== A0A3Q2UE34 AIRS_C domain-containing protein, Gallus gallus ==

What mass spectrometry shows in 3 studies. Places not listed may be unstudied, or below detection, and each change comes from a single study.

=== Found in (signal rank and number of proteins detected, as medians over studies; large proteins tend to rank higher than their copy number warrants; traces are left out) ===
• midbrain: no. 1100 of 5800 (1 study)
• chondrogenic micromass culture: no. 1900 of 5900 (1 study)

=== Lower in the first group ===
• day 15 vs day 1 of chondrogenic culture — chondrogenic micromass cultures from chicken embryonic limb bud chondroprogenitor cells — 2-fold (n=3)
• day 6 vs day 1 of chondrogenic culture — chondrogenic micromass cultures from chicken embryonic limb bud chondroprogenitor cells — 1.8-fold (n=3)

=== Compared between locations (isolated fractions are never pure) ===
• migrasomes (collagen) vs cell body — Gallus gallus embryo cells — 1.3-fold lower (n=3)
• migrasomes (trypsin) vs cell body — Gallus gallus embryo cells — 1.3-fold lower (n=2)